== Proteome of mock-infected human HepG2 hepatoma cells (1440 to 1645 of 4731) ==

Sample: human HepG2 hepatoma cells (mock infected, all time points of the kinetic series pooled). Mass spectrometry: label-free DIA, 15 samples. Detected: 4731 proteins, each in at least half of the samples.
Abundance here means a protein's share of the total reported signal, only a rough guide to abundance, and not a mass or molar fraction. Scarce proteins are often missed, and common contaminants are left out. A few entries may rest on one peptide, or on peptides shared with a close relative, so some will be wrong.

Rank	Gene	Share (ppm)
1440	EPS8L2	110
1441	CCAR1	110
1442	ISOC2	110
1443	CERS2	110
1444	NDUFA13	110
1445	KHDRBS3	110
1446	LAMTOR1	110
1447	FN1	110
1448	CARHSP1	110
1449	EEA1	110
1450	ATP1B3	110
1451	ATOX1	100
1452	YARS2	100
1453	EDEM3	100
1454	SLC38A3	100
1455	ABCF1	100
1456	TMX3	100
1457	MYL9	100
1458	RALA	100
1459	THOP1	100
1460	CGN	100
1461	SEPTIN7	100
1462	CNBP	100
1463	F11R	100
1464	TXN2	100
1465	SCO2	100
1466	GALK1	100
1467	SAMM50	100
1468	RDH14	100
1469	PSMD3	100
1470	CPSF6	100
1471	PRPF31	100
1472	HSD17B2	100
1473	STX8	100
1474	PSMD12	100
1475	NOC3L	100
1476	ATP2B1	100
1477	PFDN4	100
1478	MTFR1L	100
1479	DNAJC10	100
1480	RRP8	100
1481	CORO2A	100
1482	ATPAF2	100
1483	EIF3B	100
1484	APEH	100
1485	PTRH2	100
1486	PDF	100
1487	MRPS5	100
1488	KPNA3	100
1489	TMEM109	100
1490	PDSS2	100
1491	IMP3	100
1492	SIRT3	100
1493	EIF5	100
1494	SHPK	100
1495	FMC1	100
1496	C6orf120	100
1497	MYORG	100
1498	HSPH1	100
1499	COPG1	99
1500	SLC39A4	99
1501	TEX10	99
1502	RABAC1	99
1503	MRPS10	99
1504	EIF2S2	99
1505	MYH11	99
1506	MPC1	99
1507	LPGAT1	99
1508	DGLUCY	99
1509	CIRBP	99
1510	SRP9	98
1511	ALG2	98
1512	FN3K	98
1513	PRPF4B	98
1514	RRP12	98
1515	CPQ	98
1516	GCDH	98
1517	ZNF132	98
1518	PHF3	98
1519	CCT7	98
1520	NOC4L	98
1521	BHMT	98
1522	ARPC3	98
1523	DCTN2	98
1524	UNG	97
1525	RMDN1	97
1526	MRPL41	97
1527	GTPBP3	97
1528	PYGB	97
1529	POFUT2	97
1530	ASGR2	97
1531	HLA-C	97
1532	METAP1	97
1533	IQCA1	97
1534	GLMP	97
1535	RAD23B	97
1536	MGAT1	96
1537	DLG1	96
1538	NUP188	96
1539	TAP1	96
1540	NUCB2	96
1541	ADPRS	96
1542	TMEM126B	96
1543	NME3	96
1544	CDH2	96
1545	SEC13	96
1546	MFF	96
1547	TM9SF1	96
1548	UBE2K	96
1549	SRSF11	96
1550	GATB	95
1551	PHF5A	95
1552	ALB	95
1553	SLC13A3	95
1554	GCSH	95
1555	APOL1	95
1556	LTA4H	95
1557	IARS1	95
1558	CYP4F3	94
1559	ATL2	94
1560	FKBP4	94
1561	CEP135	94
1562	NDUFA6	94
1563	NUP43	94
1564	ATP6V1C1	94
1565	SEC63	94
1566	RPS26	94
1567	GUF1	94
1568	CTNNBL1	94
1569	L2HGDH	94
1570	NIP7	94
1571	TRA2A	93
1572	MRPL32	93
1573	LPCAT3	93
1574	TSN	93
1575	TERF2IP	93
1576	PSMD1	93
1577	SLC47A1	93
1578	CISD2	93
1579	G3BP1	93
1580	EXOSC1	93
1581	STAU1	93
1582	SMC1A	93
1583	APOO	93
1584	SYMPK	93
1585	STX5	93
1586	NHLRC3	93
1587	RBM15	93
1588	WDR36	93
1589	CSTF2	92
1590	VPS51	92
1591	MAPK1	92
1592	LMTK2	92
1593	ZADH2	92
1594	KIF5B	92
1595	MYO18A	92
1596	PABPC1	92
1597	MAGT1	92
1598	MTRES1	92
1599	PROX1	92
1600	SRP72	92
1601	IGF2BP3	92
1602	ST6GAL1	92
1603	DRG1	92
1604	IMP4	92
1605	NOP16	91
1606	IQGAP1	91
1607	SNW1	91
1608	ERAL1	91
1609	CTCF	91
1610	RPS6KA3	91
1611	APRT	91
1612	COQ8A	91
1613	MRPS36	91
1614	SMARCE1	91
1615	RAP1B	91
1616	H1-2	91
1617	CACYBP	91
1618	SEMA3B	91
1619	IPO5	91
1620	SDCBP	91
1621	UTP4	91
1622	RDH13	91
1623	PIGS	90
1624	SERINC1	90
1625	GTPBP4	90
1626	KLC4	90
1627	CYP8B1	90
1628	LUZP1	90
1629	MRM3	90
1630	HNMT	90
1631	MSI2	90
1632	PRKAR1A	90
1633	NUDC	90
1634	TBL2	90
1635	MTARC1	90
1636	STRN3	90
1637	BLVRB	90
1638	BPNT2	90
1639	DDX6	90
1640	DBT	90
1641	NUP107	90
1642	AIMP2	89
1643	TM9SF3	89
1644	NCOA5	89
1645	NFU1	89